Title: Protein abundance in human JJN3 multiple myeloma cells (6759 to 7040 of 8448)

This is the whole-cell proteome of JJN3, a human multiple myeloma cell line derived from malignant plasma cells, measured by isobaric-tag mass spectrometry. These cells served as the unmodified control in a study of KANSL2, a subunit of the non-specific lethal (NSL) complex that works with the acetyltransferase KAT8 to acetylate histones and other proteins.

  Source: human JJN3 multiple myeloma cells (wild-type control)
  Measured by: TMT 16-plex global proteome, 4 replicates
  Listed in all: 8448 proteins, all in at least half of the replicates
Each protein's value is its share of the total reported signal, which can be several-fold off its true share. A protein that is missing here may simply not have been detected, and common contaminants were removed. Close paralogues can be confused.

  COQ8B Atypical kinase COQ8B, mitochondrial  16 ppm
  MYBPC3 Myosin-binding protein C, cardiac-type  16 ppm
  MT1E Metallothionein-1E  16 ppm
  SLC6A6 Sodium- and chloride-dependent taurine transporter  16 ppm
  MRPS21 Small ribosomal subunit protein bS21m  16 ppm
  ARB2A Cotranscriptional regulator ARB2A  16 ppm
  ADAMTS17 A disintegrin and metalloproteinase with thrombospondin motifs 17  16 ppm
  DPCD Protein DPCD  16 ppm
  PORCN Protein-serine O-palmitoleoyltransferase porcupine  15 ppm
  ZNF22 Zinc finger protein 22  15 ppm
  TSTD2 Thiosulfate sulfurtransferase/rhodanese-like domain-containing protein 2  15 ppm
  MED9 Mediator of RNA polymerase II transcription subunit 9  15 ppm
  ZSCAN26 Zinc finger and SCAN domain-containing protein 26  15 ppm
  SCAI Protein SCAI  15 ppm
  RPP40 Ribonuclease P protein subunit p40  15 ppm
  DTWD2 tRNA-uridine aminocarboxypropyltransferase 2  15 ppm
  NUDT22 Uridine diphosphate glucose pyrophosphatase NUDT22  15 ppm
  LY9 T-lymphocyte surface antigen Ly-9  15 ppm
  BMP6 Bone morphogenetic protein 6  15 ppm
  AP5S1 AP-5 complex subunit sigma-1  15 ppm
  DESI1 Desumoylating isopeptidase 1  15 ppm
  SLC39A11 Zinc transporter ZIP11  15 ppm
  URM1 Ubiquitin-related modifier 1  15 ppm
  CMC1 COX assembly mitochondrial protein homolog  15 ppm
  RAB12 Ras-related protein Rab-12  15 ppm
  THAP11 THAP domain-containing protein 11  15 ppm
  DIXDC1 Dixin  15 ppm
  MEX3D RNA-binding protein MEX3D  15 ppm
  ARLN Sarcoplasmic/endoplasmic reticulum calcium ATPase regulator ARLN  15 ppm
  STARD10 START domain-containing protein 10  15 ppm
  DENND6A Protein DENND6A  15 ppm
  MPV17 Mitochondrial inner membrane protein Mpv17  15 ppm
  ADO 2-aminoethanethiol dioxygenase  15 ppm
  CENATAC Centrosomal AT-AC splicing factor  15 ppm
  TRAK1 Trafficking kinesin-binding protein 1  15 ppm
  TSPAN4 Tetraspanin-4  15 ppm
  B4GALT3 Beta-1,4-galactosyltransferase 3  15 ppm
  ZNF445 Zinc finger protein 445  15 ppm
  UVSSA UV-stimulated scaffold protein A  15 ppm
  DBF4 Protein DBF4 homolog A  15 ppm
  BCL11A BCL11 transcription factor A  15 ppm
  CUL7 Cullin-7  15 ppm
  HSDL1 Inactive hydroxysteroid dehydrogenase-like protein 1  15 ppm
  ZC3H6 Zinc finger CCCH domain-containing protein 6  15 ppm
  UBE2E3 Ubiquitin-conjugating enzyme E2 E3  15 ppm
  BCAT1 Branched-chain-amino-acid aminotransferase, cytosolic  15 ppm
  OGFOD2 2-oxoglutarate and iron-dependent oxygenase domain-containing protein 2  15 ppm
  RFLNB Refilin-B  15 ppm
  NFATC1 Nuclear factor of activated T-cells, cytoplasmic 1  15 ppm
  CSNK1E Casein kinase I isoform epsilon  15 ppm
  SRD5A3 Polyprenal reductase  15 ppm
  GTF2H3 General transcription factor IIH subunit 3  15 ppm
  TWSG1 Twisted gastrulation protein homolog 1  15 ppm
  ZBTB43 Zinc finger and BTB domain-containing protein 43  15 ppm
  F8A1 40-kDa huntingtin-associated protein  15 ppm
  SLC6A9 Sodium- and chloride-dependent glycine transporter 1  15 ppm
  LATS1 Serine/threonine-protein kinase LATS1  15 ppm
  DCLRE1C Protein artemis  15 ppm
  PDE4D 3',5'-cyclic-AMP phosphodiesterase 4D  15 ppm
  ZNF410 Zinc finger protein 410  15 ppm
  RNF121/RNF175 E3 ubiquitin ligase RNF121  15 ppm
  PCBP4 Poly(rC)-binding protein 4  15 ppm
  MEIS1/MEIS2 Homeobox protein Meis1  15 ppm
  DYNC2I2 Cytoplasmic dynein 2 intermediate chain 2  15 ppm
  TNFRSF10A Tumor necrosis factor receptor superfamily member 10A  15 ppm
  VPS26C Vacuolar protein sorting-associated protein 26C  15 ppm
  ICAM5 Intercellular adhesion molecule 5  15 ppm
  RPS23 Small ribosomal subunit protein uS12  15 ppm
  LSM5 U6 snRNA-associated Sm-like protein LSm5  15 ppm
  DSP Desmoplakin  15 ppm
  PLPP6 Polyisoprenoid diphosphate/phosphate phosphohydrolase PLPP6  15 ppm
  GSTT1 Glutathione S-transferase theta-1  15 ppm
  LTBP3 Latent-transforming growth factor beta-binding protein 3  15 ppm
  FBXW7 F-box/WD repeat-containing protein 7  15 ppm
  APBB1 Amyloid beta precursor protein binding family B member 1  15 ppm
  AKR1C8 Aldo-keto reductase family 1 member C8  15 ppm
  METAP1D Methionine aminopeptidase 1D, mitochondrial  15 ppm
  TEAD1 Transcriptional enhancer factor TEF-1  15 ppm
  MAD2L2 Mitotic spindle assembly checkpoint protein MAD2B  15 ppm
  PCSK7 Proprotein convertase subtilisin/kexin type 7  15 ppm
  BAD Bcl2-associated agonist of cell death  15 ppm
  HROB Homologous recombination OB-fold protein  15 ppm
  NPL N-acetylneuraminate lyase  15 ppm
  COA1 Cytochrome c oxidase assembly factor 1 homolog  15 ppm
  SORT1 Sortilin  15 ppm
  ADCY7 Adenylate cyclase type 7  15 ppm
  MAP4K4 Mitogen-activated protein kinase kinase kinase kinase 4  15 ppm
  IL27RA Interleukin-27 receptor subunit alpha  15 ppm
  SESN2 Sestrin-2  15 ppm
  PDE8A High affinity cAMP-specific and IBMX-insensitive 3',5'-cyclic phosphodiesterase 8A  15 ppm
  SPRED1 Sprouty-related, EVH1 domain-containing protein 1  15 ppm
  EURL Protein EURL homolog  15 ppm
  HYCC2 Hyccin 2  15 ppm
  F13A1 Coagulation factor XIII A chain  15 ppm
  RAB4A Ras-related protein Rab-4A  15 ppm
  MGAT4B Alpha-1,3-mannosyl-glycoprotein 4-beta-N-acetylglucosaminyltransferase B  15 ppm
  STEAP3 Metalloreductase STEAP3  15 ppm
  TMEM120A Transmembrane protein 120A  15 ppm
  CFAP418 Cilia- and flagella-associated protein 418  15 ppm
  RNF138 E3 ubiquitin-protein ligase RNF138  15 ppm
  SLC25A28 Mitoferrin-2  15 ppm
  PPP1R35 Protein phosphatase 1 regulatory subunit 35  14 ppm
  PYGO2 Pygopus homolog 2  14 ppm
  ZNF865 Zinc finger protein 865  14 ppm
  FEM1C Protein fem-1 homolog C  14 ppm
  TICAM1 TIR domain-containing adapter molecule 1  14 ppm
  ING2 Inhibitor of growth protein 2  14 ppm
  UNKL Putative E3 ubiquitin-protein ligase UNKL  14 ppm
  MRPS17 Small ribosomal subunit protein uS17m  14 ppm
  FDX2 Ferredoxin-2, mitochondrial  14 ppm
  IL6ST Interleukin-6 receptor subunit beta  14 ppm
  ZBTB9 Zinc finger and BTB domain-containing protein 9  14 ppm
  COLGALT2 Procollagen galactosyltransferase 2  14 ppm
  MAP2K6 Dual specificity mitogen-activated protein kinase kinase 6  14 ppm
  SLFN5 Schlafen family member 5  14 ppm
  SMPD2 Sphingomyelin phosphodiesterase 2  14 ppm
  SMIM12 Small integral membrane protein 12  14 ppm
  COX18 Cytochrome c oxidase assembly protein COX18, mitochondrial  14 ppm
  LETMD1 LETM1 domain-containing protein 1  14 ppm
  ZBTB34 Zinc finger and BTB domain-containing protein 34  14 ppm
  UGGT2 UDP-glucose:glycoprotein glucosyltransferase 2  14 ppm
  BMPR2 Bone morphogenetic protein receptor type-2  14 ppm
  TRERF1 Transcriptional-regulating factor 1  14 ppm
  AASDH Beta-alanine-activating enzyme  14 ppm
  ZNF813/ZNF765 Zinc finger protein 813  14 ppm
  JADE2 E3 ubiquitin-protein ligase Jade-2  14 ppm
  SNX30 Sorting nexin-30  14 ppm
  DERL3 Derlin-3  14 ppm
  VMAC Vimentin-type intermediate filament-associated coiled-coil protein  14 ppm
  SGTB Small glutamine-rich tetratricopeptide repeat-containing protein beta  14 ppm
  AGGF1 Angiogenic factor with G patch and FHA domains 1  14 ppm
  TOX2 TOX high mobility group box family member 2  14 ppm
  PBX2 Pre-B-cell leukemia transcription factor 2  14 ppm
  TYW5 tRNA wybutosine-synthesizing protein 5  14 ppm
  KLHL11 Kelch-like protein 11  14 ppm
  MPDZ Multiple PDZ domain protein  14 ppm
  ARMCX5 Armadillo repeat-containing X-linked protein 5  14 ppm
  TLCD1 TLC domain-containing protein 1  14 ppm
  JMJD4 2-oxoglutarate and iron-dependent oxygenase JMJD4  14 ppm
  ITPRIP Inositol 1,4,5-trisphosphate receptor-interacting protein  14 ppm
  NR2F6 Nuclear receptor subfamily 2 group F member 6  14 ppm
  NR1D1 Nuclear receptor subfamily 1 group D member 1  14 ppm
  RPP21 Ribonuclease P protein subunit p21  14 ppm
  RAD9A Cell cycle checkpoint control protein RAD9A  14 ppm
  TMEM101 Transmembrane protein 101  14 ppm
  SLC17A5 Sialin  14 ppm
  RAPH1 Ras-associated and pleckstrin homology domains-containing protein 1  14 ppm
  RIPOR2 Rho family-interacting cell polarization regulator 2  14 ppm
  DMAC2L ATP synthase subunit s, mitochondrial  14 ppm
  BET1L BET1-like protein  14 ppm
  EPB41L4B Band 4.1-like protein 4B  14 ppm
  SNAPC3 snRNA-activating protein complex subunit 3  14 ppm
  YBEY Endoribonuclease YbeY  14 ppm
  FOXM1 Forkhead box protein M1  14 ppm
  ALKBH7 Alpha-ketoglutarate-dependent dioxygenase alkB homolog 7, mitochondrial  14 ppm
  TMED3 Transmembrane emp24 domain-containing protein 3  14 ppm
  SLC67A1 Solute carrier family 67 member A1  14 ppm
  NDEL1 Nuclear distribution protein nudE-like 1  14 ppm
  SBNO2 Protein strawberry notch homolog 2  14 ppm
  KLHL8 Kelch-like protein 8  14 ppm
  IRF1 Interferon regulatory factor 1  14 ppm
  ANK2 Ankyrin-2  14 ppm
  IDS Iduronate 2-sulfatase  14 ppm
  CPAP Centrosomal P4.1-associated protein  14 ppm
  POP4 Ribonuclease P protein subunit p29  14 ppm
  BATF Basic leucine zipper transcriptional factor ATF-like  14 ppm
  KLHL20 Kelch-like protein 20  14 ppm
  PECR Peroxisomal trans-2-enoyl-CoA reductase  14 ppm
  MAPRE3 Microtubule-associated protein RP/EB family member 3  14 ppm
  MARK4 MAP/microtubule affinity-regulating kinase 4  14 ppm
  NADK NAD kinase  14 ppm
  ZNF562/ZNF561 Zinc finger protein 562  14 ppm
  C9orf85 Uncharacterized protein C9orf85  14 ppm
  CBFA2T3 Protein CBFA2T3  14 ppm
  UPF3A Regulator of nonsense transcripts 3A  14 ppm
  CEP78 Centrosomal protein of 78 kDa  14 ppm
  METTL17 Ribosome assembly protein METTL17, mitochondrial  14 ppm
  NCALD Neurocalcin-delta  14 ppm
  ABAT 4-aminobutyrate aminotransferase, mitochondrial  14 ppm
  SEC61G Protein transport protein Sec61 subunit gamma  14 ppm
  TOMM7 Mitochondrial import receptor subunit TOM7 homolog  14 ppm
  CCDC18 Coiled-coil domain-containing protein 18  14 ppm
  KCNA2/KCNA1 Potassium voltage-gated channel subfamily A member 2  14 ppm
  CIBAR2 CBY1-interacting BAR domain-containing protein 2  14 ppm
  TAF9B Transcription initiation factor TFIID subunit 9B  14 ppm
  CCR10 C-C chemokine receptor type 10  14 ppm
  CENPS Centromere protein S  14 ppm
  ZWINT Outer kinetochore KNL1 complex subunit ZWINT  14 ppm
  TYW3 tRNA wybutosine-synthesizing protein 3 homolog  14 ppm
  LACC1 Purine nucleoside phosphorylase LACC1  14 ppm
  ZXDC Zinc finger protein ZXDC  14 ppm
  VANGL1 Vang-like protein 1  14 ppm
  UEVLD Ubiquitin-conjugating enzyme E2 variant 3  14 ppm
  ZDHHC14 Palmitoyltransferase ZDHHC14  14 ppm
  CCDC14 Coiled-coil domain-containing protein 14  14 ppm
  ALOX5 Polyunsaturated fatty acid 5-lipoxygenase  14 ppm
  ALKBH2 DNA oxidative demethylase ALKBH2  14 ppm
  TMTC4 Protein O-mannosyl-transferase TMTC4  14 ppm
  JARID2 Protein Jumonji  14 ppm
  SNAPC2 snRNA-activating protein complex subunit 2  14 ppm
  RPP25 Ribonuclease P protein subunit p25  14 ppm
  MRPL18 Large ribosomal subunit protein uL18m  14 ppm
  NUB1 NEDD8 ultimate buster 1  14 ppm
  RNF170 E3 ubiquitin-protein ligase RNF170  14 ppm
  NUDT4B/NUDT4 Diphosphoinositol polyphosphate phosphohydrolase NUDT4B  14 ppm
  MCEE Methylmalonyl-CoA epimerase, mitochondrial  14 ppm
  MAGEC1 Melanoma-associated antigen C1  14 ppm
  GEMIN7 Gem-associated protein 7  14 ppm
  PEX2 Peroxisome biogenesis factor 2  14 ppm
  PPT2 Lysosomal thioesterase PPT2  14 ppm
  SUMF1 Formylglycine-generating enzyme  14 ppm
  STYX Serine/threonine/tyrosine-interacting protein  13 ppm
  ING4 Inhibitor of growth protein 4  13 ppm
  NDUFB2 NADH dehydrogenase [ubiquinone] 1 beta subcomplex subunit 2, mitochondrial  13 ppm
  DNMT3B DNA (cytosine-5)-methyltransferase 3B  13 ppm
  CYRIA CYFIP-related Rac1 interactor A  13 ppm
  ANKRD13D Ankyrin repeat domain-containing protein 13D  13 ppm
  PDCD7 Programmed cell death protein 7  13 ppm
  KLHL6 Kelch-like protein 6  13 ppm
  C3orf33 Protein C3orf33  13 ppm
  SETD6 N-lysine methyltransferase SETD6  13 ppm
  MCOLN1 Mucolipin-1  13 ppm
  CCSER2 Serine-rich coiled-coil domain-containing protein 2  13 ppm
  PROS1 Vitamin K-dependent protein S  13 ppm
  POLR3G DNA-directed RNA polymerase III subunit RPC7  13 ppm
  CDKN2A Tumor suppressor ARF  13 ppm
  BTBD2 BTB/POZ domain-containing protein 2  13 ppm
  TBC1D7 TBC1 domain family member 7  13 ppm
  FAM204A Protein FAM204A  13 ppm
  RWDD2B RWD domain-containing protein 2B  13 ppm
  TRIM13 E3 ubiquitin-protein ligase TRIM13  13 ppm
  MGST3 Glutathione S-transferase 3, mitochondrial  13 ppm
  PAIP2 Polyadenylate-binding protein-interacting protein 2  13 ppm
  NUS1 Dehydrodolichyl diphosphate synthase complex subunit NUS1  13 ppm
  SCNM1 Sodium channel modifier 1  13 ppm
  ZNF468/ZNF28 Zinc finger protein 468  13 ppm
  ITGB1BP1 Integrin beta-1-binding protein 1  13 ppm
  PAN3 PAN2-PAN3 deadenylation complex subunit PAN3  13 ppm
  PDK2 [Pyruvate dehydrogenase (acetyl-transferring)] kinase isozyme 2, mitochondrial  13 ppm
  SLC25A26 Mitochondrial S-adenosylmethionine carrier protein  13 ppm
  SLC44A2 Choline transporter-like protein 2  13 ppm
  IFNAR1 Interferon alpha/beta receptor 1  13 ppm
  WWC2 Protein WWC2  13 ppm
  SPPL2A Signal peptide peptidase-like 2A  13 ppm
  REX1BD Required for excision 1-B domain-containing protein  13 ppm
  NDUFB4 NADH dehydrogenase [ubiquinone] 1 beta subcomplex subunit 4  13 ppm
  APOL6 Apolipoprotein L6  13 ppm
  NKIRAS1 NF-kappa-B inhibitor-interacting Ras-like protein 1  13 ppm
  PEX13 Peroxisomal membrane protein PEX13  13 ppm
  ANKRD10 Ankyrin repeat domain-containing protein 10  13 ppm
  PPTC7 Protein phosphatase PTC7 homolog  13 ppm
  OAS1 2'-5'-oligoadenylate synthase 1  13 ppm
  RAD51B DNA repair protein RAD51 homolog 2  13 ppm
  AFG1L AFG1-like ATPase  13 ppm
  CSRP3 Cysteine and glycine-rich protein 3  13 ppm
  SMIM8 Small integral membrane protein 8  13 ppm
  MCU Calcium uniporter protein, mitochondrial  13 ppm
  MAD2L1BP MAD2L1-binding protein  13 ppm
  ADCY3 Adenylate cyclase type 3  13 ppm
  HSP90AA4P Putative heat shock protein HSP 90-alpha A4  13 ppm
  KANK2 KN motif and ankyrin repeat domain-containing protein 2  13 ppm
  IL10RB Interleukin-10 receptor subunit beta  13 ppm
  TNFRSF10B Tumor necrosis factor receptor superfamily member 10B  13 ppm
  PEX10 Peroxisome biogenesis factor 10  13 ppm
  SPNS1 Protein spinster homolog 1  13 ppm
  GAS6 Growth arrest-specific protein 6  13 ppm
  ZNF507 Zinc finger protein 507  13 ppm
  IKZF5 Zinc finger protein Pegasus  13 ppm
  RAB6B Ras-related protein Rab-6B  13 ppm
  KAT6B Histone acetyltransferase KAT6B  13 ppm
  PLCB1 1-phosphatidylinositol 4,5-bisphosphate phosphodiesterase beta-1  13 ppm
  GFI1 Zinc finger protein Gfi-1  13 ppm
  TSPAN13 Tetraspanin-13  13 ppm
  ZDHHC18 Palmitoyltransferase ZDHHC18  13 ppm
  BHLHA15 Class A basic helix-loop-helix protein 15  13 ppm
  TMEM231 Transmembrane protein 231  13 ppm
  REV3L DNA polymerase zeta catalytic subunit  13 ppm
  CHST11 Carbohydrate sulfotransferase 11  13 ppm
  DYNC2I1 Cytoplasmic dynein 2 intermediate chain 1  13 ppm
  DENND5B DENN domain-containing protein 5B  13 ppm
  OXLD1 Oxidoreductase-like domain-containing protein 1  13 ppm
  COX10 Protoheme IX farnesyltransferase, mitochondrial  13 ppm